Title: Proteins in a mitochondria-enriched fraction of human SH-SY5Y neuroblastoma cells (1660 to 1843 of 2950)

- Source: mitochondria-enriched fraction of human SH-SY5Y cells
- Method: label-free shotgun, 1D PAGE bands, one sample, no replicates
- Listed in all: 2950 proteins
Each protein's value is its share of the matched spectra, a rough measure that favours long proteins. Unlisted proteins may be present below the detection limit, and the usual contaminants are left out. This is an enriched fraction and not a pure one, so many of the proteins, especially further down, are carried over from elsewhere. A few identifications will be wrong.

Rank	Gene name	Name	Share (%)	Annotated in
1660	PTP4A1	Protein tyrosine phosphatase type IVA 1	0.013	cell membrane and early endosome
1661	FHIT	Bis(5'-adenosyl)-triphosphatase	0.013	cytoplasm and mitochondrion
1662	SYP	Synaptophysin	0.013	cytoplasmic vesicle and secretory vesicle
1663	SDF4	45 kDa calcium-binding protein	0.013	Golgi and cytoplasm
1664	AADAT	Kynurenine/alpha-aminoadipate aminotransferase, mitochondrial	0.013	mitochondrion
1665	HNRNPR	Heterogeneous nuclear ribonucleoprotein R	0.013	nucleus and microsome
1666	PTPMT1	Phosphatidylglycerophosphatase and protein-tyrosine phosphatase 1	0.013	mitochondrion
1667	STK26	Serine/threonine-protein kinase 26	0.013	cytoplasm and Golgi
1668	JPT1	Jupiter microtubule associated homolog 1	0.013	nucleus and cytoplasm
1669	CHPF	Chondroitin sulfate synthase 2	0.013	Golgi and cytoplasm
1670	XPO7	Exportin-7	0.013	cytoplasm and nucleus
1671	CTPS2	CTP synthase 2	0.013	
1672	RDH11	Retinol dehydrogenase 11	0.013	endoplasmic reticulum
1673	GNPAT	Dihydroxyacetone phosphate acyltransferase	0.013	peroxisome
1674	SERBP1	SERPINE1 mRNA-binding protein 1	0.013	cytoplasm and nucleus
1675	PDLIM1	PDZ and LIM domain protein 1	0.013	cytoplasm and cytoskeleton
1676	REPS1	RalBP1-associated Eps domain-containing protein 1	0.013	membrane and clathrin-coated pit
1677	MRPL53	Large ribosomal subunit protein mL53	0.013	mitochondrion
1678	SKP1	S-phase kinase-associated protein 1	0.013	
1679	RAD23B	UV excision repair protein RAD23 homolog B	0.013	nucleus and cytoplasm
1680	XPNPEP3	Xaa-Pro aminopeptidase 3	0.013	mitochondrion and cytoplasm
1681	NECAP2	Adaptin ear-binding coat-associated protein 2	0.013	cytoplasmic vesicle and clathrin-coated vesicle membrane
1682	MINPP1	Multiple inositol polyphosphate phosphatase 1	0.013	endoplasmic reticulum and secreted
1683	DNAJB11	DnaJ homolog subfamily B member 11	0.013	endoplasmic reticulum
1684	PCNA	Proliferating cell nuclear antigen	0.013	nucleus
1685	BCL2L12	Bcl-2-like protein 12	0.013	
1686	EDC4	Enhancer of mRNA-decapping protein 4	0.013	cytoplasm and p-body
1687	FASTKD3	FAST kinase domain-containing protein 3, mitochondrial	0.013	mitochondrion
1688	USP14	Ubiquitin carboxyl-terminal hydrolase 14	0.013	cytoplasm and cell membrane
1689	SOD1	Superoxide dismutase [Cu-Zn]	0.013	cytoplasm and nucleus
1690	STUB1	E3 ubiquitin-protein ligase CHIP	0.013	cytoplasm and nucleus
1691	ACP1	Low molecular weight phosphotyrosine protein phosphatase	0.013	cytoplasm
1692	CYFIP2	Cytoplasmic FMR1-interacting protein 2	0.013	cytoplasm and nucleus
1693	ERLEC1	Endoplasmic reticulum lectin 1	0.013	endoplasmic reticulum
1694	MAT2A	S-adenosylmethionine synthase isoform type-2	0.013	
1695	RALA	Ras-related protein Ral-A	0.013	cell membrane and cleavage furrow
1696	PANX1	Pannexin-1	0.013	cell membrane and endoplasmic reticulum
1697	CDC37	Hsp90 co-chaperone Cdc37	0.013	cytoplasm
1698	EIF3L	Eukaryotic translation initiation factor 3 subunit L	0.013	cytoplasm
1699	TBCA	Tubulin-specific chaperone A	0.013	cytoplasm and cytoskeleton
1700	NDUFA7	NADH dehydrogenase [ubiquinone] 1 alpha subcomplex subunit 7	0.013	mitochondrion
1701	SORD	Sorbitol dehydrogenase	0.013	mitochondrion and cell projection
1702	TIMM17A	Mitochondrial import inner membrane translocase subunit Tim17-A	0.013	mitochondrion
1703	RPL19	Large ribosomal subunit protein eL19	0.013	cytoplasm
1704	NDUFAF3	NADH dehydrogenase [ubiquinone] 1 alpha subcomplex assembly factor 3	0.013	nucleus and mitochondrion
1705	LCLAT1	Lysocardiolipin acyltransferase 1	0.013	endoplasmic reticulum
1706	CYP51A1	Lanosterol 14-alpha demethylase	0.013	endoplasmic reticulum and microsome membrane
1707	TPST1	Protein-tyrosine sulfotransferase 1	0.013	Golgi
1708	SCAMP1	Secretory carrier-associated membrane protein 1	0.011	Golgi and recycling endosome membrane
1709	LDAH	Lipid droplet-associated hydrolase	0.011	lipid droplet and endoplasmic reticulum
1710	MSI2	RNA-binding protein Musashi homolog 2	0.011	cytoplasm
1711	TMX4	Thioredoxin-related transmembrane protein 4	0.011	nucleus and endoplasmic reticulum
1712	MPZL1	Myelin protein zero-like protein 1	0.011	membrane
1713	TFPI2	Tissue factor pathway inhibitor 2	0.011	secreted
1714	RANBP1	Ran-specific GTPase-activating protein	0.011	
1715	CARS1	Cysteine--tRNA ligase, cytoplasmic	0.011	cytoplasm
1716	EIF3M	Eukaryotic translation initiation factor 3 subunit M	0.011	cytoplasm
1717	UBE4B	Ubiquitin conjugation factor E4 B	0.011	cytoplasm and nucleus
1718	MRPL42	Large ribosomal subunit protein mL42	0.011	mitochondrion
1719	TMEM214	Transmembrane protein 214	0.011	endoplasmic reticulum
1720	BAK1	Bcl-2 homologous antagonist/killer	0.011	mitochondrion
1721	UQCC4	Ubiquinol-cytochrome c reductase complex assembly factor 4	0.011	mitochondrion
1722	PKP4	Plakophilin-4	0.011	cell junction and desmosome
1723	RAB5B	Ras-related protein Rab-5B	0.011	cell membrane and early endosome membrane
1724	PSMD7	26S proteasome non-ATPase regulatory subunit 7	0.011	
1725	EEF1E1	Eukaryotic translation elongation factor 1 epsilon-1	0.011	cytoplasm and cytosol
1726	MTO1	5-taurinomethyluridine-[tRNA] synthase subunit MTO1, mitochondrial	0.011	mitochondrion
1727	CHCHD1	Small ribosomal subunit protein mS37	0.011	mitochondrion and nucleus
1728	CDS2	Phosphatidate cytidylyltransferase 2	0.011	endoplasmic reticulum
1729	ALYREF	THO complex subunit 4	0.011	nucleus and cytoplasm
1730	SLC25A14	Brain mitochondrial carrier protein 1	0.011	mitochondrion
1731	LYRM4	LYR motif-containing protein 4	0.011	mitochondrion and nucleus
1732	HMX3	Homeobox protein HMX3	0.011	nucleus
1733	MYG1	MYG1 exonuclease	0.011	nucleus and nucleoplasm
1734	PPP1CB	Serine/threonine-protein phosphatase PP1-beta catalytic subunit	0.011	cytoplasm and nucleus
1735	SLC25A26	Mitochondrial S-adenosylmethionine carrier protein	0.011	mitochondrion
1736	MAPRE1	Microtubule-associated protein RP/EB family member 1	0.011	cytoplasm and cytoskeleton
1737	ARSB	Arylsulfatase B	0.011	lysosome and cell surface
1738	TRIP13	Pachytene checkpoint protein 2 homolog	0.011	
1739	NCS1	Neuronal calcium sensor 1	0.011	Golgi and postsynaptic density
1740	PIGK	GPI-anchor transamidase	0.011	endoplasmic reticulum
1741	TIMM10B	Mitochondrial import inner membrane translocase subunit Tim10 B	0.011	mitochondrion
1742	SERPINB6	Serpin B6	0.011	cytoplasm
1743	HAL	Histidine ammonia-lyase	0.011	
1744	FAM210B	Protein FAM210B, mitochondrial	0.011	mitochondrion
1745	MAGI1	Membrane-associated guanylate kinase, WW and PDZ domain-containing protein 1	0.011	cell junction and tight junction
1746	EIF2S3	Eukaryotic translation initiation factor 2 subunit 3	0.011	cytoplasm and cytosol
1747	UCHL5	Ubiquitin carboxyl-terminal hydrolase isozyme L5	0.011	cytoplasm and nucleus
1748	CCDC88C	Protein Daple	0.011	cytoplasm and cell junction
1749	CBARP	Voltage-dependent calcium channel beta subunit-associated regulatory protein	0.011	cytoplasmic vesicle and secretory vesicle
1750	PFKL	ATP-dependent 6-phosphofructokinase, liver type	0.011	cytoplasm
1751	PMM2	Phosphomannomutase 2	0.011	cytoplasm
1752	ANKRD17	Ankyrin repeat domain-containing protein 17	0.011	cytoplasm and nucleus
1753	RSAD1	Radical S-adenosyl methionine domain-containing protein 1, mitochondrial	0.011	mitochondrion
1754	ASPH	Aspartyl/asparaginyl beta-hydroxylase	0.011	endoplasmic reticulum and sarcoplasmic reticulum membrane
1755	EIF3G	Eukaryotic translation initiation factor 3 subunit G	0.011	cytoplasm and nucleus
1756	SUMF2	Inactive C-alpha-formylglycine-generating enzyme 2	0.011	endoplasmic reticulum
1757	JAM3	Junctional adhesion molecule C	0.011	cell membrane and cell junction
1758	TBC1D24	TBC1 domain family member 24	0.011	cell membrane and cytoplasm
1759	RRAS	Ras-related protein R-Ras	0.011	cell membrane
1760	UNG	Uracil-DNA glycosylase	0.011	mitochondrion and nucleus
1761	NDUFS5	NADH dehydrogenase [ubiquinone] iron-sulfur protein 5	0.011	mitochondrion
1762	NFXL1	NF-X1-type zinc finger protein NFXL1	0.011	membrane
1763	TIMM22	Mitochondrial import inner membrane translocase subunit Tim22	0.011	mitochondrion
1764	STAU1	Double-stranded RNA-binding protein Staufen homolog 1	0.011	cytoplasm and rough endoplasmic reticulum
1765	COQ7	NADPH-dependent 3-demethoxyubiquinone 3-hydroxylase, mitochondrial	0.011	mitochondrion and nucleus
1766	SLC38A10	Solute carrier family 38 member 10	0.011	membrane
1767	CLCN6	H(+)/Cl(-) exchange transporter 6	0.011	late endosome membrane
1768	AGPAT1	1-acyl-sn-glycerol-3-phosphate acyltransferase alpha	0.011	endoplasmic reticulum
1769	RPL18A	Large ribosomal subunit protein eL20	0.011	cytoplasm
1770	C2CD5	C2 domain-containing protein 5	0.011	cytoplasmic vesicle membrane and cytoplasm
1771	PIP4P2	Type 2 phosphatidylinositol 4,5-bisphosphate 4-phosphatase	0.011	late endosome membrane and lysosome
1772	DHX36	ATP-dependent DNA/RNA helicase DHX36	0.011	nucleus and cytoplasm
1773	ADAM10	Disintegrin and metalloproteinase domain-containing protein 10	0.011	cell membrane and Golgi
1774	UNC13D	Protein unc-13 homolog D	0.011	cytoplasm and membrane
1775	COQ8B	Atypical kinase COQ8B, mitochondrial	0.011	mitochondrion and cytoplasm
1776	DSTN	Destrin	0.011	
1777	LACTB2	Endoribonuclease LACTB2	0.011	mitochondrion
1778	SIRT5	NAD-dependent protein deacylase sirtuin-5, mitochondrial	0.011	mitochondrion and cytoplasm
1779	PRPSAP1	Phosphoribosyl pyrophosphate synthase-associated protein 1	0.011	
1780	MYL6	Myosin light polypeptide 6	0.011	
1781	CHLSN	Protein cholesin	0.011	secreted
1782	TPM4	Tropomyosin alpha-4 chain	0.011	cytoplasm and cytoskeleton
1783	SRP68	Signal recognition particle subunit SRP68	0.011	cytoplasm and nucleus
1784	TIGAR	Fructose-2,6-bisphosphatase TIGAR	0.011	cytoplasm and nucleus
1785	TRIT1	tRNA dimethylallyltransferase	0.011	mitochondrion and cytoplasm
1786	PPM1A	Protein phosphatase 1A	0.011	nucleus and cytoplasm
1787	EPHB4	Ephrin type-B receptor 4	0.011	cell membrane
1788	COASY	Bifunctional coenzyme A synthase	0.011	cytoplasm and mitochondrion
1789	NDUFAF6	NADH dehydrogenase (ubiquinone) complex I, assembly factor 6	0.011	mitochondrion and cytoplasm
1790	STX7	Syntaxin-7	0.011	early endosome membrane
1791	UBE2O	(E3-independent) E2 ubiquitin-conjugating enzyme	0.011	cytoplasm and nucleus
1792	MTIF3	Translation initiation factor IF-3, mitochondrial	0.011	mitochondrion
1793	ATP2B2	Plasma membrane calcium-transporting ATPase 2	0.011	cell membrane and synapse
1794	AFG1L	AFG1-like ATPase	0.011	mitochondrion
1795	PFN2	Profilin-2	0.011	cytoplasm and cytoskeleton
1796	GRWD1	Glutamate-rich WD repeat-containing protein 1	0.011	nucleus and nucleolus
1797	PABPC4	Polyadenylate-binding protein 4	0.011	cytoplasm
1798	TMEM223	Transmembrane protein 223	0.011	mitochondrion
1799	DRG1	Developmentally-regulated GTP-binding protein 1	0.011	nucleus and cytoplasm
1800	FUCA1	Tissue alpha-L-fucosidase	0.011	lysosome
1801	UBE2N	Ubiquitin-conjugating enzyme E2 N	0.011	nucleus and cytoplasm
1802	SBDS	Ribosome maturation protein SBDS	0.011	cytoplasm and nucleus
1803	HPDL	4-hydroxyphenylpyruvate dioxygenase-like protein	0.011	mitochondrion
1804	SFXN4	Sideroflexin-4	0.011	mitochondrion
1805	MECR	Enoyl-[acyl-carrier-protein] reductase, mitochondrial	0.011	mitochondrion and cytoplasm
1806	GNG2	Guanine nucleotide-binding protein G(I)/G(S)/G(O) subunit gamma-2	0.011	cell membrane
1807	ADH5	Alcohol dehydrogenase class-3	0.011	cytoplasm
1808	NPLOC4	Nuclear protein localization protein 4 homolog	0.011	cytoplasm and cytosol
1809	NAP1L4	Nucleosome assembly protein 1-like 4	0.011	nucleus and cytoplasm
1810	IGLON5	IgLON family member 5	0.011	secreted
1811	LGALS1	Galectin-1	0.011	secreted and extracellular space
1812	SCP2	Sterol carrier protein 2	0.011	peroxisome and cytoplasm
1813	LYRM7	Complex III assembly factor LYRM7	0.011	mitochondrion
1814	DNAJC30	DnaJ homolog subfamily C member 30, mitochondrial	0.011	mitochondrion
1815	NDUFC2	NADH dehydrogenase [ubiquinone] 1 subunit C2	0.011	mitochondrion
1816	LRRC57	Leucine-rich repeat-containing protein 57	0.011	membrane
1817	USP30	Ubiquitin carboxyl-terminal hydrolase 30	0.011	mitochondrion
1818	PRMT5	Protein arginine N-methyltransferase 5	0.011	cytoplasm and nucleus
1819	SPCS3	Signal peptidase complex subunit 3	0.011	endoplasmic reticulum
1820	UFL1	E3 UFM1-protein ligase 1	0.011	endoplasmic reticulum and cytoplasm
1821	TMEM256	Transmembrane protein 256	0.011	membrane
1822	XRCC5	X-ray repair cross-complementing protein 5	0.011	nucleus and nucleolus
1823	BLVRA	Biliverdin reductase A	0.011	cytoplasm and cytosol
1824	EIF2AK2	Interferon-induced, double-stranded RNA-activated protein kinase	0.011	cytoplasm and nucleus
1825	NUP93	Nuclear pore complex protein Nup93	0.011	nucleus and nuclear pore complex
1826	GTF2I	General transcription factor II-I	0.011	cytoplasm and nucleus
1827	LRRC4B	Leucine-rich repeat-containing protein 4B	0.011	membrane and presynaptic cell membrane
1828	SNRNP200	U5 small nuclear ribonucleoprotein 200 kDa helicase	0.011	nucleus
1829	LBR	Delta(14)-sterol reductase LBR	0.011	nucleus and endoplasmic reticulum
1830	NSDHL	Sterol-4-alpha-carboxylate 3-dehydrogenase, decarboxylating	0.011	endoplasmic reticulum and lipid droplet
1831	MRPL32	Large ribosomal subunit protein bL32m	0.011	mitochondrion
1832	RASA2	Ras GTPase-activating protein 2	0.011	cytoplasm and perinuclear region
1833	PPM1L	Protein phosphatase 1L	0.011	membrane
1834	SRM	Spermidine synthase	0.011	
1835	CLGN	Calmegin	0.011	endoplasmic reticulum
1836	PSMA4	Proteasome subunit alpha type-4	0.011	cytoplasm and nucleus
1837	STRIP1	Striatin-interacting protein 1	0.011	cytoplasm
1838	SLC25A16	Solute carrier family 25 member 16	0.011	mitochondrion
1839	TMEM160	Transmembrane protein 160	0.011	mitochondrion
1840	SFXN5	Sideroflexin-5	0.011	mitochondrion
1841	ATAD3B	ATPase family AAA domain-containing protein 3B	0.011	mitochondrion
1842	APEH	Acylamino-acid-releasing enzyme	0.011	cytoplasm
1843	ATL1	Atlastin-1	0.011	endoplasmic reticulum and Golgi